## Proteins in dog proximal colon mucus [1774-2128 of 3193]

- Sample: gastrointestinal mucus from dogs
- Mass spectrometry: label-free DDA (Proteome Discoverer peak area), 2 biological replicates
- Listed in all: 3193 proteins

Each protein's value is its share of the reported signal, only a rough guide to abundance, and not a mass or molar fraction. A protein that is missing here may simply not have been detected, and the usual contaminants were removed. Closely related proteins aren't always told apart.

- VPS37B VPS37B subunit of ESCRT-I [E2QZC7]; 22 ppm
- ESYT2 Extended synaptotagmin 2 [F1P8K0]; 22 ppm
- NCLN Nicalin [E2QY93]; 22 ppm, detected in 1 of 2
- UFD1 Ubiquitin recognition factor in ER associated degradation 1 [J9NYF2]; 22 ppm, detected in 1 of 2
- PGRMC2 Progesterone receptor membrane component 2 [F1PN69]; 22 ppm
- PCYOX1 Prenylcysteine oxidase 1 [A0A5F4DDH3]; 22 ppm
- TIMM44 Mitochondrial import inner membrane translocase subunit TIM44 [F1PSC7]; 22 ppm
- CLCN2 Chloride channel protein [F1PJ67]; 22 ppm, detected in 1 of 2
- DHX9 DExH-box helicase 9 [E2RNT3]; 22 ppm
- CAPN9 Calpain 9 [E2RSU5]; 22 ppm
- TRIM25 Tripartite motif containing 25 [F1PTE2]; 22 ppm
- FNBP1L Formin binding protein 1 like [J9P2F2]; 22 ppm
- FDPS Farnesyl diphosphate synthase [A0A5F4CX02]; 22 ppm
- MAPK14 Mitogen-activated protein kinase [A0A5F4BRL5]; 22 ppm
- PRPF8 Pre-mRNA processing factor 8 [E2R4X9]; 22 ppm
- BCAS1 Breast carcinoma amplified sequence 1 [A0A5F4DAS8]; 22 ppm
- IVD Isovaleryl-CoA dehydrogenase [E2RRP1]; 22 ppm
- ETF1 Uncharacterized protein [E2RBM3]; 22 ppm
- PPP3CA Serine/threonine-protein phosphatase [A0A5F4CDS7]; 21 ppm
- PPP3CB Serine/threonine-protein phosphatase [A0A5F4DEY0]; 21 ppm
- MCTS1 Malignant T-cell-amplified sequence [F6UN31]; 21 ppm
- ABHD11 Abhydrolase domain containing 11 [F1PRS1]; 21 ppm
- RCC2 Regulator of chromosome condensation 2 [E2QWR3]; 21 ppm
- CALML4 Calmodulin like 4 [F1PQ59]; 21 ppm
- STK4 Serine/threonine kinase 4 [F1PGB1]; 21 ppm
- J9P1K6 RRM domain-containing protein; 21 ppm, detected in 1 of 2
- MRPL23 Uncharacterized protein [F1PBY1]; 21 ppm, detected in 1 of 2
- EFNB2 Ephrin B2 [A0A5F4CKG9]; 21 ppm
- ACAD8 Acyl-CoA dehydrogenase family member 8 [F1PBC7]; 21 ppm
- POFUT1 Protein O-fucosyltransferase 1 [F1PVL7]; 21 ppm
- SLC33A1 Solute carrier family 33 member 1 [E2RTD2]; 21 ppm
- MIA3 MIA SH3 domain ER export factor 3 [F1PZC1]; 21 ppm
- ROCK1 Rho associated coiled-coil containing protein kinase 1 [A0A5F4BRJ3]; 21 ppm
- CISD2 CDGSH iron sulfur domain 2 [E2R702]; 21 ppm
- LZTFL1 Leucine zipper transcription factor like 1 [E2RTL3]; 21 ppm, detected in 1 of 2
- VAMP3 Vesicle associated membrane protein 3 [J9P1V7]; 21 ppm
- EIF5B Eukaryotic translation initiation factor 5B [J9P504]; 21 ppm
- ELMO3 Engulfment and cell motility 3 [F1P6Y1]; 21 ppm
- MRPL37 Mitochondrial ribosomal protein L37 [E2R775]; 21 ppm
- PIGT Phosphatidylinositol glycan anchor biosynthesis class T [A0A5F4D9P3]; 21 ppm, detected in 1 of 2
- SNRPB Small nuclear ribonucleoprotein-associated protein [E2R1C4]; 21 ppm
- BOLA2B Uncharacterized protein [A0A5F4DI76]; 21 ppm
- DENND2D DENN domain containing 2D [A0A5F4BVN4]; 21 ppm, detected in 1 of 2
- NDRG3 NDRG family member 3 [A0A5F4D1A9]; 21 ppm
- S100A12 Protein S100 [J9PAQ5]; 21 ppm, detected in 1 of 2
- CELA1 Chymotrypsin-like elastase family member 1 [F1PZI0]; 21 ppm
- ST6GALNAC1 ST6 N-acetylgalactosaminide alpha-2,6-sialyltransferase 1 [F1PDK7]; 21 ppm
- IARS2 Isoleucyl-tRNA synthetase 2, mitochondrial [F1Q1M2]; 21 ppm
- EIF4G2 Eukaryotic translation initiation factor 4 gamma 2 [A0A5F4CR03]; 21 ppm
- SERPINA3 Serpin family A member 3 [F1PH87]; 21 ppm, detected in 1 of 2
- VWA8 von Willebrand factor A domain containing 8 [A0A5F4D2D8]; 21 ppm
- PPM1B Protein phosphatase, Mg2+/Mn2+ dependent 1B [A0A5F4C7G4]; 20 ppm
- CPOX Coproporphyrinogen oxidase [F1PW12]; 20 ppm
- PNPO Pyridoxamine 5'-phosphate oxidase [A0A5F4C112]; 20 ppm
- SFXN2 Sidoreflexin [A0A5F4CUW3]; 20 ppm
- ILK Integrin linked kinase [E2R5H4]; 20 ppm
- CRKL CRK like proto-oncogene, adaptor protein [E2RF98]; 20 ppm
- KIF13A Kinesin family member 13A [A0A5F4C572]; 20 ppm
- ITIH1 Inter-alpha-trypsin inhibitor heavy chain 1 [A0A5F4BVZ3]; 20 ppm
- SACM1L SAC1 like phosphatidylinositide phosphatase [F1PJF2]; 20 ppm, detected in 1 of 2
- ZMPSTE24 CAAX prenyl protease [F1PY82]; 20 ppm
- UBA7 Ubiquitin like modifier activating enzyme 7 [E2QYA0]; 20 ppm
- FKBP11 Peptidylprolyl isomerase [A0A5F4BZ76]; 20 ppm, detected in 1 of 2
- PRKAA1 Non-specific serine/threonine protein kinase [A0A5F4BS98]; 20 ppm
- PGAM2 Phosphoglycerate mutase [A0A5F4CY32]; 20 ppm
- DLA-DQA1 Ig-like domain-containing protein [J9P739]; 20 ppm
- CNP 2',3'-cyclic nucleotide 3' phosphodiesterase [F1PYI3]; 20 ppm
- E2RBJ6 Uncharacterized protein; 20 ppm
- PTGES2 Prostaglandin E synthase 2 [B4YY03]; 20 ppm
- GSDMD Gasdermin D [A0A5F4BTB8]; 20 ppm
- AP3S1 Adaptor related protein complex 3 subunit sigma 1 [J9NVC8]; 20 ppm, detected in 1 of 2
- FBN1 Uncharacterized protein [A0A5F4C284]; 20 ppm, detected in 1 of 2
- FBN2 Fibrillin 2 [E2RS46]; 20 ppm, detected in 1 of 2
- LOC490346 Dimethylaniline monooxygenase [E2RHC9]; 20 ppm, detected in 1 of 2
- CORO7 Coronin [A0A5F4CFC0]; 20 ppm
- NIT2 Nitrilase family member 2 [F1PTD1]; 20 ppm
- ALAD Delta-aminolevulinic acid dehydratase [F1PZA0]; 20 ppm
- MACF1 Microtubule actin crosslinking factor 1 [A0A5F4BP33]; 20 ppm
- MRPS31 Mitochondrial ribosomal protein S31 [F6XJI8]; 20 ppm
- PDE4DIP Phosphodiesterase 4D interacting protein [A0A5F4BTE5]; 20 ppm, detected in 1 of 2
- TPD52L2 TPD52 like 2 [A0A5F4BW71]; 20 ppm
- NDUFB9 NADH:ubiquinone oxidoreductase subunit B9 [F1PKB6]; 20 ppm
- ARFGEF2 ADP ribosylation factor guanine nucleotide exchange factor 2 [E2QVB0]; 20 ppm
- MAP4 Microtubule-associated protein [A0A5K1V960]; 20 ppm
- GCDH Glutaryl-CoA dehydrogenase [F6UXJ6]; 20 ppm
- EIF4G3 Eukaryotic translation initiation factor 4 gamma 3 [E2RH87]; 20 ppm
- A0A5F4CFV9 PX domain-containing protein; 20 ppm, detected in 1 of 2
- GSTZ1 Glutathione S-transferase zeta 1 [J9NVB0]; 20 ppm, detected in 1 of 2
- TMEM205 Transmembrane protein 205 [E2RJL2]; 20 ppm, detected in 1 of 2
- IRF6 Interferon regulatory factor 6 [E2QSS0]; 20 ppm
- AIF1 Allograft inflammatory factor 1 [J9P4M9]; 20 ppm, detected in 1 of 2
- AIP Peptidylprolyl isomerase [E2R2G5]; 20 ppm
- KYAT1 Kynurenine aminotransferase 1 [E2RQD3]; 20 ppm
- MAN2A1 Alpha-mannosidase [J9NRT0]; 19 ppm
- ALDH16A1 Aldehyde dehydrogenase family 16 member A1 [A0A5F4CYJ6]; 19 ppm, detected in 1 of 2
- SLC45A2 Solute carrier family 45 member 2 [A0A5F4DLC8]; 19 ppm
- SERPINA5 Serpin family A member 5 [E2RMF9]; 19 ppm
- IGF2BP3 Insulin like growth factor 2 mRNA binding protein 3 [F1Q3T8]; 19 ppm
- IPO5 Importin 5 [E2RF06]; 19 ppm
- DAPK3 Death associated protein kinase 3 [E2QVH6]; 19 ppm, detected in 1 of 2
- LSM7 Sm domain-containing protein [F1Q1B1]; 19 ppm, detected in 1 of 2
- ERGIC1 Endoplasmic reticulum-golgi intermediate compartment 1 [A0A5F4CAL6]; 19 ppm
- WASHC4 WASH complex subunit 4 [A0A5F4D7T4]; 19 ppm
- TFRC Transferrin receptor protein 1 [F1PEN6]; 19 ppm
- PRRC1 Proline rich coiled-coil 1 [E2RQ04]; 19 ppm
- DUSP3 Dual specificity protein phosphatase [J9P5Y9]; 19 ppm
- RABAC1 PRA1 family protein [A0A5F4BNZ3]; 19 ppm
- SNU13 Ribonucloprotein [A0A5F4CL78]; 19 ppm
- MRPS35 Mitochondrial ribosomal protein S35 [E2R2D2]; 19 ppm
- RIPK3 Protein kinase domain-containing protein [E2RSG4]; 19 ppm
- HNRNPUL1 Heterogeneous nuclear ribonucleoprotein U like 1 [A0A5F4CAX9]; 19 ppm
- SMC1A Structural maintenance of chromosomes protein [E2QV07]; 19 ppm
- SRSF4 Serine and arginine rich splicing factor 4 [F1PEZ0]; 19 ppm, detected in 1 of 2
- PTPA Serine/threonine-protein phosphatase 2A activator [F1PD37]; 19 ppm
- CD47 CD47 molecule [F1P6D7]; 19 ppm
- GOPC Golgi associated PDZ and coiled-coil motif containing [J9P210]; 19 ppm
- STX7 Syntaxin 7 [A0A5F4C0Q1]; 19 ppm
- SLC26A2 Sulfate transporter [E2RJP2]; 19 ppm
- PSMB6 Proteasome subunit beta [E2R0B6]; 19 ppm, detected in 1 of 2
- USP7 Ubiquitin specific peptidase 7 [A0A5F4D7F1]; 19 ppm
- RAF1 Raf-1 proto-oncogene, serine/threonine kinase [J9P4L9]; 18 ppm
- SRSF6 Serine and arginine rich splicing factor 6 [J9PA38]; 18 ppm, detected in 1 of 2
- UQCRQ Ubiquinol-cytochrome c reductase complex III subunit VII [E2RTB5]; 18 ppm
- MRI1 Methylthioribose-1-phosphate isomerase [E2R7C2]; 18 ppm
- PDHX Dihydrolipoamide acetyltransferase component of pyruvate dehydrogenase complex [A0A5F4DH23]; 18 ppm
- MRPS11 Mitochondrial ribosomal protein S11 [E2R6F3]; 18 ppm
- PNPT1 Polyribonucleotide nucleotidyltransferase 1 [E2QWK2]; 18 ppm
- RHEB Ras homolog, mTORC1 binding [A0A5F4DBE0]; 18 ppm, detected in 1 of 2
- DES Desmin [A0A5F4DDN6]; 18 ppm, detected in 1 of 2
- CBX3 Chromobox 3 [E2QXC6]; 18 ppm, detected in 1 of 2
- NUP210 Nucleoporin 210 [F1PSK9]; 18 ppm
- STAM2 Signal transducing adaptor molecule 2 [F1PNS4]; 18 ppm
- ACTR1B Actin related protein 1B [E2RHX6]; 18 ppm, detected in 1 of 2
- LMNB2 Lamin B2 [F1Q1E1]; 18 ppm, detected in 1 of 2
- EIF3K Eukaryotic translation initiation factor 3 subunit K [E2R4Y6]; 18 ppm, detected in 1 of 2
- EIF4B Eukaryotic translation initiation factor 4B [E2RKS4]; 18 ppm
- MUC1 Mucin 1, cell surface associated [F1Q3G6]; 18 ppm, detected in 1 of 2
- RAP1GDS1 Rap1 GTPase-GDP dissociation stimulator 1 [E2RPS7]; 18 ppm
- VIM IF rod domain-containing protein [A0A5F4DGN4]; 18 ppm
- SFTPD Surfactant protein D [E2QWR0]; 18 ppm
- TBC1D15 TBC1 domain family member 15 [F1PGI0]; 18 ppm, detected in 1 of 2
- MYCBP Uncharacterized protein [J9P9G9]; 18 ppm
- F11R F11 receptor [A0A5F4C421]; 18 ppm
- GCAT Glycine C-acetyltransferase [A0A5F4BX05]; 18 ppm
- CIB1 Calcium and integrin binding 1 [E2RRH5]; 18 ppm
- ATP6AP2 ATPase H+ transporting accessory protein 2 [E2RJH2]; 18 ppm, detected in 1 of 2
- EMC1 ER membrane protein complex subunit 1 [A0A5F4D321]; 18 ppm
- STAM Signal transducing adaptor molecule [E2RN50]; 18 ppm
- MYO7A Myosin VIIA [A0A5F4DAK1]; 18 ppm
- NUP54 Nucleoporin 54 [A0A5F4D851]; 18 ppm
- KHSRP KH-type splicing regulatory protein [F6Y140]; 18 ppm, detected in 1 of 2
- FUT8 Alpha-(1,6)-fucosyltransferase [F1PZQ9]; 18 ppm
- UBE2K Ubiquitin conjugating enzyme E2 K [E2R6W9]; 18 ppm
- GCG Glucagon [E2RPI2]; 18 ppm
- NAE1 NEDD8-activating enzyme E1 regulatory subunit [A0A5F4BX81]; 17 ppm
- FECH Ferrochelatase [F1P9A3]; 17 ppm, detected in 1 of 2
- GALM Aldose 1-epimerase [E2QWA2]; 17 ppm
- EEA1 Early endosome antigen 1 [J9P2D7]; 17 ppm
- AIFM2 Apoptosis inducing factor mitochondria associated 2 [E2RQW8]; 17 ppm
- BTF3L4 Transcription factor BTF3 [F1PD80]; 17 ppm, detected in 1 of 2
- ZADH2 Zinc binding alcohol dehydrogenase domain containing 2 [E2R136]; 17 ppm, detected in 1 of 2
- IPO7 Importin 7 [F6X4J2]; 17 ppm
- COG5 Component of oligomeric golgi complex 5 [F1P834]; 17 ppm
- DOCK5 Dedicator of cytokinesis 5 [A0A5F4D2A1]; 17 ppm
- RTN4 Reticulon [A0A5F4CH77]; 17 ppm, detected in 1 of 2
- NUP93 Nuclear pore complex protein Nup93 [A0A5F4CIN4]; 17 ppm
- MRPL54 Mitochondrial ribosomal protein L54 [E2R5X3]; 17 ppm, detected in 1 of 2
- GAK Cyclin G associated kinase [A0A5F4D097]; 17 ppm
- ABHD6 Abhydrolase domain containing 6 [E2QVK3]; 17 ppm
- GCHFR GTP cyclohydrolase I feedback regulator [J9PAQ8]; 17 ppm
- HMOX2 Heme oxygenase 2 [E2R513]; 17 ppm
- CUL4A Cullin 4A [F1Q284]; 17 ppm
- CPD Carboxypeptidase D [A0A5F4D6H0]; 17 ppm
- UFL1 UFM1 specific ligase 1 [F1PF47]; 17 ppm
- INPP1 Inositol polyphosphate-1-phosphatase [J9NSU1]; 17 ppm
- SEMA4G Semaphorin 4G [E2RP18]; 17 ppm
- PTBP3 Polypyrimidine tract binding protein 3 [F1PXP9]; 17 ppm
- PMPCA Peptidase, mitochondrial processing alpha subunit [F1PF09]; 17 ppm, detected in 1 of 2
- SERPINF1 Serpin family F member 1 [A0A5F4CK29]; 17 ppm
- MTDH Metadherin [A0A5F4CY74]; 17 ppm
- DHRS1 Dehydrogenase/reductase 1 [J9P7T5]; 17 ppm
- RPRD1B Regulation of nuclear pre-mRNA domain containing 1B [E2RRZ8]; 17 ppm
- PPM1G Protein phosphatase, Mg2+/Mn2+ dependent 1G [E2RFB4]; 17 ppm
- APPL1 Adaptor protein, phosphotyrosine interacting with PH domain and leucine zipper 1 [E2R6J0]; 17 ppm
- ERLEC1 Endoplasmic reticulum lectin 1 [A0A5F4C150]; 17 ppm
- PPP5C Serine/threonine-protein phosphatase [F1PV61]; 17 ppm
- SF3A3 Matrin-type domain-containing protein [E2QXU5]; 17 ppm
- CNPY4 Canopy FGF signaling regulator 4 [E2RL97]; 17 ppm
- FAM83H Family with sequence similarity 83 member H [J9P7P6]; 17 ppm
- TBCA Tubulin-specific chaperone A [F1PVY1]; 17 ppm, detected in 1 of 2
- PCYT2 Phosphate cytidylyltransferase 2, ethanolamine [F1PIT0]; 17 ppm
- MISP Mitotic spindle positioning [J9NX80]; 17 ppm, detected in 1 of 2
- ACOX2 Acyl-coenzyme A oxidase [E2R472]; 17 ppm
- PAPSS1 3'-phosphoadenosine 5'-phosphosulfate synthase 1 [E2QZ13]; 17 ppm
- SORT1 Sortilin [F1P6N4]; 17 ppm
- CDX1 Caudal type homeobox 1 [E2RKQ8]; 17 ppm, detected in 1 of 2
- HSD17B2 Hydroxysteroid 17-beta dehydrogenase 2 [F1PE36]; 16 ppm
- RCC1 Regulator of chromosome condensation 1 [E2R5J1]; 16 ppm
- CDK5RAP3 CDK5 regulatory subunit associated protein 3 [F6V322]; 16 ppm
- NAPG NSF attachment protein gamma [E2R561]; 16 ppm, detected in 1 of 2
- TRAPPC4 Trafficking protein particle complex subunit [E2RSA9]; 16 ppm, detected in 1 of 2
- TOLLIP Toll interacting protein [F1PGY6]; 16 ppm
- CA12 Carbonic anhydrase [A0A5F4CP29]; 16 ppm
- SNX27 Sorting nexin 27 [E2RM53]; 16 ppm
- CAPN5 Calpain 5 [A0A5F4D0M8]; 16 ppm
- PPP3R1 Uncharacterized protein [A0A5F4DG40]; 16 ppm
- MTCH1 Mitochondrial carrier 1 [E2QUD3]; 16 ppm, detected in 1 of 2
- GNPDA2 Glucosamine-6-phosphate deaminase 2 [A0A5F4CGW8]; 16 ppm
- MYD88 Myeloid differentiation primary response protein MyD88 [A0A5F4BUC4]; 16 ppm
- TSNAX Uncharacterized protein [J9P139]; 16 ppm
- NAMPT Nicotinamide phosphoribosyltransferase [F1P6K2]; 16 ppm
- GSTM3 Glutathione S-transferase [E2R5B9]; 16 ppm, detected in 1 of 2
- RFK Riboflavin kinase [J9NSA8]; 16 ppm
- LRRC7 Leucine rich repeat containing 7 [J9NVQ9]; 16 ppm
- DAZAP1 DAZ associated protein 1 [J9P972]; 16 ppm, detected in 1 of 2
- TBXAS1 Thromboxane A synthase 1 [A0A5F4CNH1]; 16 ppm
- MRPL55 Mitochondrial ribosomal protein L55 [E2RDI6]; 16 ppm, detected in 1 of 2
- ERO1A Endoplasmic reticulum oxidoreductase 1 alpha [E2RNW5]; 16 ppm
- GRHPR Glyoxylate and hydroxypyruvate reductase [F1PJS0]; 16 ppm
- ATP8B1 Phospholipid-transporting ATPase [E2QV99]; 16 ppm
- RTCA RNA 3'-terminal phosphate cyclase [A0A5F4CUR0]; 16 ppm
- SELENOT Selenoprotein T [J9NYU1]; 16 ppm, detected in 1 of 2
- RIPK1 Receptor interacting serine/threonine kinase 1 [F1PQX4]; 16 ppm
- CPSF6 Cleavage and polyadenylation specific factor 6 [J9P3M5]; 16 ppm, detected in 1 of 2
- MRPS7 Mitochondrial ribosomal protein S7 [E2RFN7]; 16 ppm, detected in 1 of 2
- PDK1 Protein-serine/threonine kinase [F1PAD3]; 16 ppm
- UBA6 Ubiquitin like modifier activating enzyme 6 [A0A5F4C7J5]; 16 ppm
- CYGB Cytoglobin [F1PDN7]; 16 ppm
- EFTUD2 Elongation factor Tu GTP binding domain containing 2 [A0A5F4DHK7]; 16 ppm
- SRPRB SRP receptor subunit beta [A0A5F4CVW1]; 16 ppm
- POR NADPH--cytochrome P450 reductase [F1P7R1]; 16 ppm
- DIAPH2 Diaphanous related formin 2 [F1Q1Q1]; 16 ppm
- MRPL1 Mitochondrial ribosomal protein L1 [E2RQ67]; 16 ppm, detected in 1 of 2
- USP15 Ubiquitin carboxyl-terminal hydrolase [A0A5F4D1Y2]; 16 ppm
- PPP1R13B Protein phosphatase 1 regulatory subunit 13B [F1PU52]; 16 ppm, detected in 1 of 2
- SPRYD4 SPRY domain containing 4 [E2QV77]; 16 ppm, detected in 1 of 2
- ALCAM CD166 antigen [A0A5F4CCF4]; 15 ppm
- PARVA Parvin alpha [E2QWB3]; 15 ppm, detected in 1 of 2
- COPS6 COP9 signalosome complex subunit 6 [F1PG59]; 15 ppm
- DYNC1LI1 Dynein cytoplasmic 1 light intermediate chain 1 [E2RH71]; 15 ppm
- EPS8L1 EPS8 like 1 [E2QUI7]; 15 ppm
- MRPL43 Mitochondrial ribosomal protein L43 [E2RN98]; 15 ppm
- ACSBG1 Acyl-CoA synthetase bubblegum family member 1 [F1PQ17]; 15 ppm
- CUL5 Cullin 5 [F1P9Q4]; 15 ppm
- CUL4B Cullin 4B [A0A5F4D553]; 15 ppm
- FCHO2 FCH domain only 2 [A0A5F4C624]; 15 ppm
- MTIF2 Mitochondrial translational initiation factor 2 [E2R3A4]; 15 ppm
- PMP2 Peripheral myelin protein 2 [F1P8F4]; 15 ppm
- ISG20 Interferon stimulated exonuclease gene 20 [F6X5D6]; 15 ppm
- MARK2 Non-specific serine/threonine protein kinase [F1PVS6]; 15 ppm
- NADK2 NAD kinase 2, mitochondrial [A0A5F4CNL9]; 15 ppm, detected in 1 of 2
- ABR ABR activator of RhoGEF and GTPase [A0A5F4CMF8]; 15 ppm
- ARAF A-Raf proto-oncogene, serine/threonine kinase [E2RL20]; 15 ppm
- OXNAD1 Oxidoreductase NAD binding domain containing 1 [E2R4V9]; 15 ppm
- ZNF407 Zinc finger protein 407 [A0A5F4DD33]; 15 ppm, detected in 1 of 2
- RIPK4 Receptor interacting serine/threonine kinase 4 [F1P9D4]; 15 ppm, detected in 1 of 2
- GPX1 Glutathione peroxidase [F6XH46]; 15 ppm
- ARFGAP3 ADP ribosylation factor GTPase activating protein 3 [E2RT80]; 15 ppm
- MYOF Myoferlin [F1PZD5]; 15 ppm
- ARHGEF10L Rho guanine nucleotide exchange factor 10 like [F1PZ44]; 15 ppm
- TCEA1 Transcription elongation factor A1 [A0A5F4DHS0]; 15 ppm, detected in 1 of 2
- MOGS Mannosyl-oligosaccharide glucosidase [E2R8C9]; 15 ppm
- DDB1 Damage specific DNA binding protein 1 [E2R9E3]; 15 ppm, detected in 1 of 2
- VPS11 Vacuolar protein sorting-associated protein 11 homolog [E2RSE8]; 15 ppm
- ALG5 ALG5 dolichyl-phosphate beta-glucosyltransferase [J9P6U5]; 15 ppm
- AP2S1 AP complex subunit sigma [A0A5F4CBE3]; 15 ppm, detected in 1 of 2
- EML6 EMAP like 6 [F1PX92]; 15 ppm, detected in 1 of 2
- AGPAT5 1-acylglycerol-3-phosphate O-acyltransferase 5 [F1P616]; 14 ppm, detected in 1 of 2
- TBRG4 Transforming growth factor beta regulator 4 [A0A5F4DFZ1]; 14 ppm
- MBOAT7 Membrane bound O-acyltransferase domain containing 7 [E2R3X6]; 14 ppm, detected in 1 of 2
- PRMT5 Protein arginine N-methyltransferase 5 [A0A5F4C6P0]; 14 ppm, detected in 1 of 2
- EPB41L4B Erythrocyte membrane protein band 4.1 like 4B [A0A5F4CT59]; 14 ppm
- C1GALT1 Glycoprotein-N-acetylgalactosamine 3-beta-galactosyltransferase 1 [J9NU43]; 14 ppm
- PDZD11 PDZ domain containing 11 [J9NRG7]; 14 ppm, detected in 1 of 2
- NUP107 Nuclear pore complex protein [A0A5F4DH84]; 14 ppm
- MTA2 Metastasis associated 1 family member 2 [E2R655]; 14 ppm
- XPOT Exportin-T [A0A5F4DFX0]; 14 ppm
- TARDBP TAR DNA binding protein [A0A5F4CL63]; 14 ppm, detected in 1 of 2
- SERPINB8 Serpin family B member 8 [F1PIV3]; 14 ppm
- E2QUJ4 Cleavage and polyadenylation specificity factor subunit 5; 14 ppm, detected in 1 of 2
- APIP Methylthioribulose-1-phosphate dehydratase [F1PT95]; 14 ppm
- CASP3 Caspase-3 [A0A5S6CGB2]; 14 ppm
- RHOT1 Mitochondrial Rho GTPase [F1PP14]; 14 ppm
- MYG1 Chromosome 27 C12orf10 homolog [F1PQM3]; 14 ppm
- PSPC1 Paraspeckle component 1 [E2QXH2]; 14 ppm, detected in 1 of 2
- GPAA1 Glycosylphosphatidylinositol anchor attachment 1 [E2REN2]; 14 ppm
- RBM25 RNA binding motif protein 25 [E2RQR0]; 14 ppm
- MTM1 Myotubularin 1 [A0A5F4D883]; 14 ppm
- NENF Neudesin neurotrophic factor [F1PUL1]; 14 ppm, detected in 1 of 2
- TMEM43 Transmembrane protein 43 [J9PA19]; 14 ppm
- DDX6 DEAD-box helicase 6 [E2RR01]; 14 ppm
- SEC61A1 Protein transport protein Sec61 subunit alpha isoform 1 [J9NXA9]; 14 ppm
- AFDN Afadin, adherens junction formation factor [A0A5F4DFX5]; 14 ppm
- PITRM1 Pitrilysin metallopeptidase 1 [F1PQU2]; 14 ppm
- EIF2A Eukaryotic translation initiation factor 2A [A0A5F4BZ28]; 14 ppm
- PEX14 Peroxin-14 [J9NV40]; 14 ppm, detected in 1 of 2
- PIGN Phosphatidylinositol glycan anchor biosynthesis class N [A0A5F4D3K6]; 14 ppm
- ANO10 Anoctamin [F1PP70]; 14 ppm, detected in 1 of 2
- ABCB8 ATP binding cassette subfamily B member 8 [A0A5F4CT91]; 14 ppm
- KPNA3 Importin subunit alpha [F1PV58]; 14 ppm
- MRPL40 Mitochondrial ribosomal protein L40 [E2RKD2]; 14 ppm, detected in 1 of 2
- TNS1 Tensin 1 [E2RL77]; 14 ppm, detected in 1 of 2
- HS1BP3 HCLS1 binding protein 3 [E2RT33]; 14 ppm, detected in 1 of 2
- EPB41L5 Band 4.1-like protein 5 [A0A5F4CFF6]; 14 ppm
- CERT1 Ceramide transporter 1 [A0A5F4CGB3]; 14 ppm
- HM13 Histocompatibility minor 13 [E2RB96]; 14 ppm
- SCPEP1 Carboxypeptidase [F1PSP6]; 14 ppm
- PM20D1 Peptidase M20 domain containing 1 [A0A5F4DI55]; 13 ppm
- SYNJ2BP PDZ domain-containing protein [F1P8B1]; 13 ppm
- CUL3 Cullin 3 [F1PU58]; 13 ppm
- ELMO1 Engulfment and cell motility 1 [A0A5F4DDX9]; 13 ppm
- NUDT9 Nudix hydrolase 9 [E2RPH0]; 13 ppm
- FCSK Fucose kinase [A0A5F4D2M0]; 13 ppm
- SIAE Sialic acid acetylesterase [F1PXN3]; 13 ppm
- EIF3J Eukaryotic translation initiation factor 3 subunit J [A0A5F4BYK0]; 13 ppm, detected in 1 of 2
- MAPKAPK3 MAPK activated protein kinase 3 [F1PU32]; 13 ppm
- CEACAM18 Carcinoembryonic antigen related cell adhesion molecule 18 [A0A5F4CY96]; 13 ppm
- OAT Ornithine aminotransferase [F1Q2A2]; 13 ppm, detected in 1 of 2
- SH3GL2 SH3 domain containing GRB2 like 2, endophilin A1 [F1PDT4]; 13 ppm, detected in 1 of 2
- FAM151B Family with sequence similarity 151 member B [F1P9Q7]; 13 ppm
- GALNT2 Polypeptide N-acetylgalactosaminyltransferase [A0A5F4CF35]; 13 ppm
- ELMO2 Engulfment and cell motility 2 [A0A5F4C2P8]; 13 ppm
- CD38 CD38 molecule [F1PKL7]; 13 ppm
- ABCB10 ATP binding cassette subfamily B member 10 [F1P7B6]; 13 ppm, detected in 1 of 2
- C1GALT1C1 C1GALT1 specific chaperone 1 [E2RMM2]; 13 ppm, detected in 1 of 2
- PLEKHA7 Pleckstrin homology domain containing A7 [F1PE20]; 13 ppm
- SDHC Succinate dehydrogenase complex subunit C [A0A5F4CS88]; 13 ppm
- PDE3A Phosphodiesterase [F1PL80]; 13 ppm, detected in 1 of 2
- SKP1 S-phase kinase associated protein 1 [E2RRW0]; 13 ppm
- ACOT6 Acyl-CoA thioesterase 6 [F1PD95]; 13 ppm
- BAG1 BCL2 associated athanogene 1 [F1PGZ0]; 13 ppm, detected in 1 of 2
- TEP1 Telomerase associated protein 1 [A0A5F4C711]; 13 ppm
- CPO Carboxypeptidase O [A0A5F4C2N5]; 13 ppm, detected in 1 of 2
- RANGAP1 Ran GTPase activating protein 1 [J9NZ28]; 13 ppm, detected in 1 of 2
- CYTH3 Cytohesin 3 [J9PA23]; 13 ppm
- API5 Apoptosis inhibitor 5 [E2RHB3]; 13 ppm
- SERBP1 SERPINE1 mRNA binding protein 1 [E2RMN6]; 13 ppm
- A0A5F4CCL4 Uncharacterized protein; 13 ppm, detected in 1 of 2
- NUMB Protein numb homolog [A0A5F4BUP0]; 13 ppm
- DKC1 Dyskerin pseudouridine synthase 1 [F6XRK3]; 13 ppm
- GBA Glucosylceramidase [E2R0I8]; 13 ppm
- MRPS14 Uncharacterized protein [E2RMB2]; 13 ppm, detected in 1 of 2
- VPS13C Vacuolar protein sorting 13 homolog C [F6V7F8]; 13 ppm
- SEC24A SEC24 homolog A, COPII coat complex component [A0A5F4CC43]; 13 ppm
- ARHGEF16 Rho guanine nucleotide exchange factor 16 [A0A5F4DIF0]; 13 ppm
- RPL35 Ribosomal protein L35 [A0A5F4D4E3]; 13 ppm, detected in 1 of 2
- COPS2 COP9 signalosome subunit 2 [A0A5F4C3J9]; 13 ppm
- ATG7 Autophagy related 7 [F1PI66]; 13 ppm
- SMAP1 Small ArfGAP 1 [A0A5F4D2S7]; 13 ppm
- NSDHL NAD(P) dependent steroid dehydrogenase-like [F6XJP3]; 13 ppm
- PUDP Pseudouridine 5'-phosphatase [E2R8L4]; 13 ppm
- PPP4C Serine/threonine-protein phosphatase [E2QU52]; 12 ppm, detected in 1 of 2
- WASHC2C CAP-ZIP_m domain-containing protein [A0A5F4D5R5]; 12 ppm, detected in 1 of 2
- ACBD3 Acyl-CoA binding domain containing 3 [F1Q2J7]; 12 ppm
- SYAP1 Synapse associated protein 1 [E2RQL3]; 12 ppm, detected in 1 of 2